# Sarcosyl-resistant protein fraction of effective pea root nodules formed by Rhizobium leguminosarum bv. viciae

Root nodules were harvested 25 days after inoculation from the nitrogen-fixing (Fix+) pea line Sprint-2 colonised by Rhizobium leguminosarum bv. viciae RCAM1026. Ground nodules were treated with cold 3% sarcosyl, and the insoluble polymeric material was recovered, boiled in SDS to dissolve it, and analysed. Resistance to ionic detergents is a hallmark of amyloids and other stable aggregates, so this fraction is a screen for candidate amyloid-forming proteins from both plant and bacterium, not a survey of the whole nodule proteome.

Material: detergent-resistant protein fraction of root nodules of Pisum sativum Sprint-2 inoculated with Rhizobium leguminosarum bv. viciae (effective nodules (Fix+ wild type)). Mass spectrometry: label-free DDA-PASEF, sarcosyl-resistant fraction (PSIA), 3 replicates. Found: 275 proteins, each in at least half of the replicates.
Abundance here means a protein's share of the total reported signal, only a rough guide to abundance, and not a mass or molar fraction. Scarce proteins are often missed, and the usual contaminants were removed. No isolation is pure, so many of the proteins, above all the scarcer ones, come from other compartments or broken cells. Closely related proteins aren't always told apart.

gltA (Citrate synthase) [O33915]: 27%; P62788 (Histone H4) from Pisum sativum: 7.1%, annotated in: nucleus and chromosome; dnaK (Chaperone protein DnaK) [Q1MN11]: 6.9%; tuf1 (Elongation factor Tu) [Q1MIE3]: 6.4%, annotated in: cytoplasm; pdhB (Pyruvate dehydrogenase E1 component subunit beta) [Q9R9N4]: 6%; ropA (Outer membrane protein IIIA) [Q05811]: 5.5%, annotated in: cell outer membrane; pdhA (Pyruvate dehydrogenase E1 component subunit alpha) [Q9R9N5]: 2.6%; pdhC (Dihydrolipoyllysine-residue acetyltransferase component of pyruvate dehydrogenase complex) [Q9R9N3]: 2.1%; lpdA (Dihydrolipoyl dehydrogenase) [O05940]: 1.8%, annotated in: cytoplasm; hslU (ATP-dependent protease ATPase subunit HslU) [Q1MNB3]: 1.3%, annotated in: cytoplasm.
atpG (ATP synthase gamma chain) [Q1MAZ1]: 1.3%, annotated in: cell inner membrane; atpA (ATP synthase subunit alpha) [B5ZSN9]: 1.3%, annotated in: cell inner membrane; atpC (ATP synthase epsilon chain) [Q1MAZ3]: 1.2%, annotated in: cell inner membrane; mdh (Malate dehydrogenase) [O33525]: 1.2%; infB (Translation initiation factor IF-2) [Q1MN39]: 1.2%, annotated in: cytoplasm; Q43092 (Granule-bound starch synthase 1, chloroplastic/amyloplastic) from Pisum sativum: 1.1%, annotated in: plastid and chloroplast; katG (Catalase-peroxidase) [Q1M498]: 1.1%; rpoB (DNA-directed RNA polymerase subunit beta) [Q1MIE9]: 0.96%; rpsA (Small ribosomal subunit protein bS1) [P14129]: 0.89%; NLEC1 (Nodule lectin) [Q40987] from Pisum sativum: 0.88%, annotated in: symbiosome and peribacteroid space.
lon (Lon protease) [O69177]: 0.85%, annotated in: cytoplasm; O48668 (Leghemoglobin Lb5-10) from Pisum sativum: 0.74%, annotated in: cytoplasm and cytosol; clpP3 (ATP-dependent Clp protease proteolytic subunit 3) [Q1MDH4]: 0.74%, annotated in: cytoplasm; rpoC (DNA-directed RNA polymerase subunit beta') [Q1MIE8]: 0.58%; pnp (Polyribonucleotide nucleotidyltransferase) [B3PXD7]: 0.57%, annotated in: cytoplasm; ropB (22 kDa outer membrane protein) [Q52866]: 0.54%, annotated in: cell outer membrane; leuA (2-isopropylmalate synthase) [Q1MDH6]: 0.5%, annotated in: cytoplasm; P08283 (Histone H1) from Pisum sativum: 0.5%, annotated in: nucleus and chromosome; guaB (Inosine-5'-monophosphate dehydrogenase) [Q9KH33]: 0.48%; degP1 (Probable periplasmic serine endoprotease DegP-like) [Q52894]: 0.44%, annotated in: periplasm.
P02855 (Provicilin) from Pisum sativum: 0.38%, annotated in: vacuole and aleurone grain; rpsE (Small ribosomal subunit protein uS5) [B5ZYV2]: 0.36%; hslV (ATP-dependent protease subunit HslV) [B3PWI6]: 0.36%, annotated in: cytoplasm; glnA (Glutamine synthetase) [Q59747]: 0.34%, annotated in: cytoplasm; fixC (Protein FixC) [P09821]: 0.33%; rpoD (RNA polymerase sigma factor RpoD) [Q2K619]: 0.32%, annotated in: cytoplasm; thrS (Threonine--tRNA ligase) [Q1MGA7]: 0.32%, annotated in: cytoplasm; hisS (Histidine--tRNA ligase) [Q1MKY0]: 0.31%, annotated in: cytoplasm; nuoC (NADH-quinone oxidoreductase subunit C) [Q1MIL3]: 0.29%, annotated in: cell inner membrane; hisB (Imidazoleglycerol-phosphate dehydratase) [Q1MNB6]: 0.29%, annotated in: cytoplasm.
fixZ (FeMo cofactor biosynthesis protein FixZ) [P07748]: 0.29%; rpsC (Small ribosomal subunit protein uS3) [Q1MID5]: 0.28%; fixPc (Cbb3-type cytochrome c oxidase subunit FixPc) [P72287]: 0.28%, annotated in: cell inner membrane; rkpK (UDP-glucose 6-dehydrogenase) [O54068]: 0.27%; xylA (Xylose isomerase) [Q1MBL8]: 0.27%, annotated in: cytoplasm; nifA (Nif-specific regulatory protein) [P09828]: 0.26%; dme (NAD-dependent malic enzyme) [O30807]: 0.26%; clpX (ATP-dependent Clp protease ATP-binding subunit ClpX) [Q1MIM6]: 0.26%; groEL1 (Chaperonin GroEL 1) [Q1MKX4]: 0.24%, annotated in: cytoplasm; alaS (Alanine--tRNA ligase) [Q1MFZ9]: 0.24%, annotated in: cytoplasm.
RPS13 (Small ribosomal subunit protein uS15) [P46298] from Pisum sativum: 0.23%; Q43077 (Primary amine oxidase) from Pisum sativum: 0.23%; fusA (Elongation factor G) [Q1MIE4]: 0.23%, annotated in: cytoplasm; RPL34 (Large ribosomal subunit protein eL34) [P40590] from Pisum sativum: 0.22%; rph (Ribonuclease PH) [Q1MMD1]: 0.21%; GAPC1 (Glyceraldehyde-3-phosphate dehydrogenase, cytosolic) [P34922] from Pisum sativum: 0.21%, annotated in: cytoplasm; fabZ (3-hydroxyacyl-[acyl-carrier-protein] dehydratase FabZ) [Q1MH45]: 0.21%, annotated in: cytoplasm; rpsB (Small ribosomal subunit protein uS2) [B5ZN83]: 0.21%; rpoA (DNA-directed RNA polymerase subunit alpha) [Q2K9J2]: 0.2%; araD (L-arabinonate dehydratase) [B5ZZ34]: 0.2%.
nuoD (NADH-quinone oxidoreductase subunit D) [Q1MIL2]: 0.18%, annotated in: cell inner membrane; chvD (ATP-binding protein ChvD) [P12622]: 0.18%; sucC (Succinate--CoA ligase [ADP-forming] subunit beta) [B5ZSR9]: 0.18%; rpsD (Small ribosomal subunit protein uS4) [B3PPT3]: 0.16%; argG2 (Argininosuccinate synthase 2) [Q1MAN9]: 0.16%, annotated in: cytoplasm; dnaJ (Chaperone protein DnaJ) [Q1MN12]: 0.16%, annotated in: cytoplasm; rplT (Large ribosomal subunit protein bL20) [Q1MMP4]: 0.15%; P25890 (Catalase) from Pisum sativum: 0.15%, annotated in: cytoplasm and cytosol; fabI2 (Enoyl-[acyl-carrier-protein] reductase [NADH] 2) [P58381]: 0.15%, annotated in: cell inner membrane; dctA (C4-dicarboxylate transport protein) [Q01857]: 0.14%, annotated in: cell inner membrane.
fabI1 (Enoyl-[acyl-carrier-protein] reductase [NADH] 1) [P58380]: 0.14%, annotated in: cell inner membrane; rplB (Large ribosomal subunit protein uL2) [Q1MID8]: 0.14%; pepA (Probable cytosol aminopeptidase) [Q1MIZ4]: 0.13%, annotated in: cytoplasm; Q43093 (Granule-bound starch synthase 2, chloroplastic/amyloplastic) from Pisum sativum: 0.13%, annotated in: plastid and chloroplast; phaA (Acetyl-CoA acetyltransferase) [P50174]: 0.13%, annotated in: cytoplasm; recA (Protein RecA) [Q1MFZ8]: 0.12%, annotated in: cytoplasm; groEL3 (Chaperonin GroEL 3) [Q1M3H2]: 0.12%, annotated in: cytoplasm; AS1 (Asparagine synthetase, nodule [glutamine-hydrolyzing]) [P19251] from Pisum sativum: 0.12%; O48665 (Leghemoglobin Lb120-29) from Pisum sativum: 0.11%, annotated in: cytoplasm and cytosol; nuoI (NADH-quinone oxidoreductase subunit I) [Q1MIK6]: 0.11%, annotated in: cell inner membrane.
carB (Carbamoyl phosphate synthase large chain) [Q92PZ4]: 0.11%; hfq (RNA-binding protein Hfq) [Q1MGZ1]: 0.11%; ahcY (Adenosylhomocysteinase) [Q1MNC6]: 0.11%, annotated in: cytoplasm; rplC (Large ribosomal subunit protein uL3) [Q1MIE1]: 0.11%; polA (DNA polymerase I) [Q9S1G2]: 0.11%; zwf (Glucose-6-phosphate 1-dehydrogenase) [Q9Z3S2]: 0.11%; ureC (Urease subunit alpha) [Q1MCV9]: 0.1%, annotated in: cytoplasm; nuoB (NADH-quinone oxidoreductase subunit B) [Q1MIL4]: 0.1%, annotated in: cell inner membrane; P55844 (Large ribosomal subunit protein eL14) from Pisum sativum: 0.096%; prs (Ribose-phosphate pyrophosphokinase) [Q92N73]: 0.093%, annotated in: cytoplasm.
clpP2 (ATP-dependent Clp protease proteolytic subunit 2) [Q1MIM7]: 0.088%, annotated in: cytoplasm; glyS (Glycine--tRNA ligase beta subunit) [Q1MKQ6]: 0.086%, annotated in: cytoplasm; psd (Phosphatidylserine decarboxylase proenzyme) [Q1MJ32]: 0.086%, annotated in: cell membrane; lpxD (UDP-3-O-acylglucosamine N-acyltransferase) [Q1MH46]: 0.086%; P13918 (Vicilin) from Pisum sativum: 0.085%, annotated in: vacuole and aleurone grain; carA (Carbamoyl phosphate synthase small chain) [Q92N95]: 0.084%; P19975 (Ferritin-1, chloroplastic) from Pisum sativum: 0.083%, annotated in: plastid and chloroplast; RA0587 (Probable phosphoketolase 2) [Q92ZA4]: 0.081%; rpsT (Small ribosomal subunit protein bS20) [B5ZYL1]: 0.079%; tal (Transaldolase) [B5ZQY2]: 0.078%, annotated in: cytoplasm.
rplP (Large ribosomal subunit protein uL16) [B5ZYU2]: 0.077%; betB (Betaine aldehyde dehydrogenase) [Q1MJU3]: 0.075%; rgtE (Dodecaprenyl-phosphate galacturonate synthase) [Q1MJ95]: 0.072%, annotated in: cell membrane; P68427 (Histone H3.2) from Pisum sativum: 0.067%, annotated in: nucleus and chromosome; rhiA (Protein RhiA) [Q03313]: 0.066%; glgC (Glucose-1-phosphate adenylyltransferase) [Q1MBS8]: 0.064%; tme (NADP-dependent malic enzyme) [O30808]: 0.063%; rplD (Large ribosomal subunit protein uL4) [B5ZYT6]: 0.059%; pyrB (Aspartate carbamoyltransferase catalytic subunit) [Q2K9P5]: 0.055%; rplR (Large ribosomal subunit protein uL18) [Q1MIC5]: 0.055%.
purH (Bifunctional purine biosynthesis protein PurH) [Q1MA35]: 0.053%; RPL27 (Large ribosomal subunit protein eL27) [Q05462] from Pisum sativum: 0.052%; clpB (Chaperone protein ClpB) [Q92MK7]: 0.052%, annotated in: cytoplasm; GS1 (Glutamine synthetase nodule isozyme) [P08282] from Pisum sativum: 0.051%, annotated in: cytoplasm; P02854 (Provicilin) from Pisum sativum: 0.048%, annotated in: vacuole and aleurone grain; LEGA2 (Legumin A2) [P15838] from Pisum sativum: 0.048%; hppA (K(+)-insensitive pyrophosphate-energized proton pump) [Q8VRZ3]: 0.048%, annotated in: cell inner membrane; P02348 (DNA-binding protein HRL53): 0.046%; obg (GTPase Obg) [Q1MA76]: 0.045%, annotated in: cytoplasm; guaA (GMP synthase [glutamine-hydrolyzing]) [Q1MMJ7]: 0.045%.
rpmI (Large ribosomal subunit protein bL35) [Q2KDK2]: 0.043%; CVCA (Convicilin) [P13915] from Pisum sativum: 0.043%, annotated in: vacuole and aleurone grain; pckA (Phosphoenolpyruvate carboxykinase (ATP)) [Q1MNG2]: 0.041%, annotated in: cytoplasm; fabH (Beta-ketoacyl-[acyl-carrier-protein] synthase III) [Q1MIS6]: 0.041%, annotated in: cytoplasm; PU1 (Polyubiquitin) [P69322] from Pisum sativum: 0.039%, annotated in: cytoplasm and nucleus; P02856 (Vicilin, 14 kDa component) from Pisum sativum: 0.039%, annotated in: vacuole and aleurone grain; trpE(G) (Anthranilate synthase) [P15395]: 0.038%; P51062 (Phosphoenolpyruvate carboxylase) from Pisum sativum: 0.038%, annotated in: cytoplasm; aspC (Probable aspartate/prephenate aminotransferase) [O86459]: 0.037%, annotated in: cytoplasm; tig (Trigger factor) [Q1MHK9]: 0.036%, annotated in: cytoplasm.
rplI (Large ribosomal subunit protein bL9) [Q9F9K6]: 0.036%; lpxA (Acyl-[acyl-carrier-protein]--UDP-N-acetylglucosamine O-acyltransferase) [Q1MH44]: 0.035%, annotated in: cytoplasm; accA (Acetyl-coenzyme A carboxylase carboxyl transferase subunit alpha) [Q1MB43]: 0.035%, annotated in: cytoplasm; HIS2B (Histone H2B) [Q99285] from Pisum sativum: 0.035%, annotated in: nucleus and chromosome; dxs (1-deoxy-D-xylulose-5-phosphate synthase) [Q1MKN4]: 0.035%; Q9SAZ1 (Leghemoglobin Lb120-8) from Pisum sativum: 0.034%, annotated in: cytoplasm and cytosol; ispDF (Bifunctional enzyme IspD/IspF) [Q1MH21]: 0.034%; gltX (Glutamate--tRNA ligase) [Q1MBL0]: 0.034%, annotated in: cytoplasm; rplA (Large ribosomal subunit protein uL1) [Q1MIF3]: 0.034%; PDC1 (Pyruvate decarboxylase 1) [P51850] from Pisum sativum: 0.032%.
metC (Putative cystathionine beta-lyase) [Q52811]: 0.031%; leuS2 (Leucine--tRNA ligase 2) [Q1MA25]: 0.031%, annotated in: cytoplasm; RHE_CH02332 (UPF0283 membrane protein RHE_CH02332) [Q2K7S4]: 0.029%, annotated in: cell inner membrane; P02233 (Leghemoglobin-1) from Pisum sativum: 0.028%, annotated in: cytoplasm and cytosol; groEL2 (Chaperonin GroEL 2) [Q9L691]: 0.026%, annotated in: cytoplasm; purF (Amidophosphoribosyltransferase) [P77935]: 0.026%; der (GTPase Der) [B5ZYX3]: 0.026%; accD (Acetyl-coenzyme A carboxylase carboxyl transferase subunit beta) [Q1MND4]: 0.025%, annotated in: cytoplasm; ssb (Single-stranded DNA-binding protein) [P56898]: 0.025%; rplJ (Large ribosomal subunit protein uL10) [Q1MIF1]: 0.025%.
glmU (Bifunctional protein GlmU) [Q1MGP8]: 0.024%, annotated in: cytoplasm; rpsH (Small ribosomal subunit protein uS8) [Q2K9K2]: 0.024%; rpsI (Small ribosomal subunit protein uS9) [B3PVW3]: 0.023%; ATPA (ATP synthase subunit alpha, mitochondrial) [P05493] from Pisum sativum: 0.023%, annotated in: mitochondrion; kup1 (Probable potassium transport system protein Kup 1) [Q1MKT5]: 0.023%, annotated in: cell inner membrane; aapP (General L-amino acid transport ATP-binding protein AapP) [Q52815]: 0.022%; lepA (Elongation factor 4) [Q1MMQ8]: 0.022%, annotated in: cell inner membrane; fhs (Formate--tetrahydrofolate ligase) [Q1MDG4]: 0.022%; psuG1 (Pseudouridine-5'-phosphate glycosidase 1) [Q1MFZ6]: 0.022%; secA (Protein translocase subunit SecA) [Q1MB97]: 0.022%, annotated in: cell inner membrane and cytoplasm.
aapJ (General L-amino acid-binding periplasmic protein AapJ) [Q52812]: 0.022%, annotated in: periplasm; aapQ (General L-amino acid transport system permease protein AapQ) [Q52813]: 0.022%, annotated in: cell inner membrane; tsf (Elongation factor Ts) [B5ZN84]: 0.021%, annotated in: cytoplasm; rplN (Large ribosomal subunit protein uL14) [Q1MID1]: 0.02%; gatC (Aspartyl/glutamyl-tRNA(Asn/Gln) amidotransferase subunit C) [B5ZMI9]: 0.02%; pyrH (Uridylate kinase) [Q1MH52]: 0.02%, annotated in: cytoplasm; ydiU (Protein nucleotidyltransferase YdiU) [Q1MJK8]: 0.02%; folD (Bifunctional protein FolD) [Q93E15]: 0.02%; trmFO (Methylenetetrahydrofolate--tRNA-(uracil-5-)-methyltransferase TrmFO) [Q1MHL2]: 0.019%, annotated in: cytoplasm; mraZ (Transcriptional regulator MraZ) [Q1ME24]: 0.018%, annotated in: cytoplasm and nucleoid.
ilvD (Dihydroxy-acid dehydratase) [Q1MIB2]: 0.018%; rpsG (Small ribosomal subunit protein uS7) [Q1MIE5]: 0.018%; GS3A (Glutamine synthetase root isozyme A) [P07694] from Pisum sativum: 0.018%, annotated in: cytoplasm; ligA (DNA ligase) [Q1ME47]: 0.017%; yidC (Membrane protein insertase YidC) [Q1MM58]: 0.017%, annotated in: cell inner membrane; Rleg2_2653 (UPF0303 protein Rleg2_2653) [B5ZXA0]: 0.016%; phaC (Poly(3-hydroxyalkanoate) polymerase subunit PhaC) [Q52728]: 0.016%, annotated in: cytoplasm; pyrG (CTP synthase) [Q1MGC4]: 0.016%; acsA (Acetyl-coenzyme A synthetase) [B5ZV36]: 0.015%; glmM (Phosphoglucosamine mutase) [Q1MC77]: 0.015%.
murG (UDP-N-acetylglucosamine--N-acetylmuramyl-(pentapeptide) pyrophosphoryl-undecaprenol N-acetylglucosamine transferase) [Q1ME33]: 0.015%, annotated in: cell inner membrane; infC (Translation initiation factor IF-3) [B5ZXR7]: 0.015%, annotated in: cytoplasm; nifE (Nitrogenase iron-molybdenum cofactor biosynthesis protein NifE) [Q92ZL2]: 0.015%; ureA (Urease subunit gamma) [Q1MCV5]: 0.014%, annotated in: cytoplasm; lipA (Lipoyl synthase) [B3PYS0]: 0.014%, annotated in: cytoplasm; aroC (Chorismate synthase) [Q1MKK1]: 0.014%; fixI (Nitrogen fixation protein FixI) [O33533]: 0.014%, annotated in: cell membrane; gpt (Xanthine-guanine phosphoribosyltransferase) [Q2K9D7]: 0.014%, annotated in: cell inner membrane; ispG (4-hydroxy-3-methylbut-2-en-1-yl diphosphate synthase (flavodoxin)) [B5ZUA0]: 0.013%; aapM (General L-amino acid transport system permease protein AapM) [Q52814]: 0.013%, annotated in: cell inner membrane.
leuS1 (Leucine--tRNA ligase 1) [Q1MFI6]: 0.013%, annotated in: cytoplasm; rplQ (Large ribosomal subunit protein bL17) [Q1MIB6]: 0.013%; purA (Adenylosuccinate synthetase) [Q2K4X9]: 0.013%, annotated in: cytoplasm; aroA (3-phosphoshikimate 1-carboxyvinyltransferase) [B3PRH7]: 0.012%, annotated in: cytoplasm; pheS (Phenylalanine--tRNA ligase alpha subunit) [Q1MMP3]: 0.012%, annotated in: cytoplasm; dadA (D-amino acid dehydrogenase) [Q9RAE6]: 0.012%; rpoN (RNA polymerase sigma-54 factor) [P49989]: 0.012%; murA (UDP-N-acetylglucosamine 1-carboxyvinyltransferase) [Q1MLP8]: 0.012%, annotated in: cytoplasm; glnD (Bifunctional uridylyltransferase/uridylyl-removing enzyme) [Q9RAE4]: 0.012%; pgi (Glucose-6-phosphate isomerase) [Q1MM06]: 0.012%, annotated in: cytoplasm.
P13239 (Disease resistance response protein Pi176) from Pisum sativum: 0.012%; murD (UDP-N-acetylmuramoylalanine--D-glutamate ligase) [Q1ME31]: 0.011%, annotated in: cytoplasm; aroQ (3-dehydroquinate dehydratase) [B3PXY7]: 0.011%; pheT (Phenylalanine--tRNA ligase beta subunit) [Q92SS9]: 0.011%, annotated in: cytoplasm; LEGB (Legumin B) [P14594] from Pisum sativum: 0.011%; glyA (Serine hydroxymethyltransferase) [Q1MIU5]: 0.011%, annotated in: cytoplasm; gatB (Aspartyl/glutamyl-tRNA(Asn/Gln) amidotransferase subunit B) [Q1MHI9]: 0.011%; P46256 (Fructose-bisphosphate aldolase, cytoplasmic isozyme 1) from Pisum sativum: 0.01%, annotated in: cytoplasm; O80405 (Leghemoglobin Lb120-1) from Pisum sativum: 0.01%, annotated in: cytoplasm and cytosol; efp (Elongation factor P) [Q1MAF5]: 0.01%, annotated in: cytoplasm.
rpsQ (Small ribosomal subunit protein uS17) [Q2K9K7]: 0.01%; P08688 (Albumin-2) from Pisum sativum: 0.009%, annotated in: cytoplasm and cytosol; ntrC (DNA-binding transcriptional regulator NtrC) [P10577]: 0.0087%, annotated in: cytoplasm; murC (UDP-N-acetylmuramate--L-alanine ligase) [Q1ME34]: 0.0086%, annotated in: cytoplasm; xseA (Exodeoxyribonuclease 7 large subunit) [Q2KDI7]: 0.0086%, annotated in: cytoplasm; aspS (Aspartate--tRNA(Asp/Asn) ligase) [Q1MIW0]: 0.0082%, annotated in: cytoplasm; rplS (Large ribosomal subunit protein bL19) [Q2K379]: 0.0081%; P52904 (Pyruvate dehydrogenase E1 component subunit beta, mitochondrial) from Pisum sativum: 0.0081%, annotated in: mitochondrion; HEMB (Delta-aminolevulinic acid dehydratase, chloroplastic) [P30124] from Pisum sativum: 0.0079%, annotated in: plastid and chloroplast; gatA (Glutamyl-tRNA(Gln) amidotransferase subunit A) [Q1MHJ5]: 0.0077%.
argH (Argininosuccinate lyase) [Q1MB73]: 0.0077%, annotated in: cytoplasm; leuC (3-isopropylmalate dehydratase large subunit) [Q1MAJ9]: 0.0071%; P34899 (Serine hydroxymethyltransferase, mitochondrial) from Pisum sativum: 0.007%, annotated in: mitochondrion; LECA (Lectin) [P02867] from Pisum sativum: 0.007%; nifB (FeMo cofactor biosynthesis protein NifB) [P09825]: 0.0068%; hutH (Histidine ammonia-lyase) [B9JDC0]: 0.0066%, annotated in: cytoplasm; metG (Methionine--tRNA ligase) [Q92PX0]: 0.0063%, annotated in: cytoplasm; nifH (Nitrogenase iron protein) [P00462]: 0.0059%; ureE (Urease accessory protein UreE) [Q1MCW2]: 0.0056%, annotated in: cytoplasm; AS2 (Asparagine synthetase, root [glutamine-hydrolyzing]) [P19252] from Pisum sativum: 0.0056%.
atpF2 (ATP synthase subunit b 2) [Q1MKT0]: 0.0056%, annotated in: cell inner membrane; RPL9 (Large ribosomal subunit protein uL6) [P30707] from Pisum sativum: 0.0052%; purQ (Phosphoribosylformylglycinamidine synthase subunit PurQ) [Q1MG27]: 0.0049%, annotated in: cytoplasm; rpsL (Small ribosomal subunit protein uS12) [B5ZYT0]: 0.0047%; LEGA (Legumin A) [P02857] from Pisum sativum: 0.0046%; CVCB (Convicilin) [P13919] from Pisum sativum: 0.0045%, annotated in: vacuole and aleurone grain; mutS (DNA mismatch repair protein MutS) [Q1MMA5]: 0.0042%; pdxH (Pyridoxine/pyridoxamine 5'-phosphate oxidase) [B3PSA1]: 0.004%; atpH (ATP synthase subunit delta) [B5ZSP0]: 0.0039%, annotated in: cell inner membrane; atpF1 (ATP synthase subunit b 1) [Q2KBV8]: 0.0038%, annotated in: cell inner membrane.
P62926 (Albumin-1 A) from Pisum sativum: 0.0036%; P62929 (Albumin-1 D) from Pisum sativum: 0.0036%; P62927 (Albumin-1 B) from Pisum sativum: 0.0036%; rplK (Large ribosomal subunit protein uL11) [Q2K9M8]: 0.0036%; uvrC (UvrABC system protein C) [Q1MIX8]: 0.0034%, annotated in: cytoplasm; Q9SAZ0 (Leghemoglobin Lb120-34) from Pisum sativum: 0.0032%, annotated in: cytoplasm and cytosol; dapE (Succinyl-diaminopimelate desuccinylase) [Q1MM75]: 0.003%; proS (Proline--tRNA ligase) [Q1MIJ6]: 0.003%, annotated in: cytoplasm; valS (Valine--tRNA ligase) [Q92Q37]: 0.0029%, annotated in: cytoplasm; alphaDOX1 (Alpha-dioxygenase PIOX) [Q5GQ66] from Pisum sativum: 0.0029%.
derI (D-erythrulose-4-phosphate isomerase) [B9JN19]: 0.0029%; PDC2 (Pyruvate decarboxylase 2) [P51851] from Pisum sativum: 0.0028%; infA (Translation initiation factor IF-1) [Q2KCN5]: 0.0027%, annotated in: cytoplasm; fadB1 (Probable enoyl-CoA hydratase) [Q52995]: 0.0026%; pssM (Exopolysaccharide glucosyl ketal-pyruvate-transferase) [Q9FCP2]: 0.0026%; rplX (Large ribosomal subunit protein uL24) [Q1MID0]: 0.0026%; rpsF (Small ribosomal subunit protein bS6) [Q1MJ10]: 0.0026%; rgtC (Lipopolysaccharide core galacturonosyltransferase RgtC) [Q1MJ94]: 0.0025%, annotated in: cell inner membrane; argB (Acetylglutamate kinase) [Q1MM66]: 0.0024%, annotated in: cytoplasm; LEGJ (Legumin J) [P05692] from Pisum sativum: 0.0023%.
tyrS (Tyrosine--tRNA ligase) [Q92PK5]: 0.0022%, annotated in: cytoplasm; rsmH (Ribosomal RNA small subunit methyltransferase H) [Q1ME25]: 0.0021%, annotated in: cytoplasm; leuD (3-isopropylmalate dehydratase small subunit) [Q1MA52]: 0.0019%; rplV (Large ribosomal subunit protein uL22) [Q92QG5]: 0.0019%; argG (Argininosuccinate synthase) [Q92L73]: 0.0019%, annotated in: cytoplasm; VIPP1 (Membrane-associated protein VIPP1, chloroplastic) [Q03943] from Pisum sativum: 0.0018%, annotated in: plastid and chloroplast; rplF (Large ribosomal subunit protein uL6) [B5ZYV0]: 0.0018%; tatA (Sec-independent protein translocase protein TatA) [B5ZMF7]: 0.0014%, annotated in: cell inner membrane; hemH (Ferrochelatase) [Q1MBW8]: 0.0013%, annotated in: cytoplasm; lpcC (Lipopolysaccharide core biosynthesis mannosyltransferase LpcC) [O68547]: 0.0011%.
rplO (Large ribosomal subunit protein uL15) [Q1MIC2]: 0.0011%; RL1035 (UPF0301 protein RL1035) [Q1MKH3]: 0.00086%; pstB1 (Phosphate import ATP-binding protein PstB 1) [Q1MLW4]: 0.00081%, annotated in: cell inner membrane; rpiA (Ribose-5-phosphate isomerase A) [Q1MFT6]: 0.00076%; nuoF1 (NADH-quinone oxidoreductase subunit F 1) [P56912]: 0.00038%.

Bacterial proteins dominate the list, led by citrate synthase, DnaK, elongation factor Tu and the pyruvate dehydrogenase complex. They are joined by the outer membrane proteins RopA and RopB, which are known to form amyloid fibrils. Pea proteins include histones, nodule lectin, leghemoglobins and provicilin, the precursor of the amyloid-forming storage protein vicilin, and bacteroid nitrogen-fixation proteins (FixC, FixZ, FixPc, NifA) are also detected. Values are each protein's share of the total signal in this fraction, not amounts. A protein's rank here reflects both its abundance and its tendency to stay insoluble in detergent, so it is not a measure of amount in the nodule.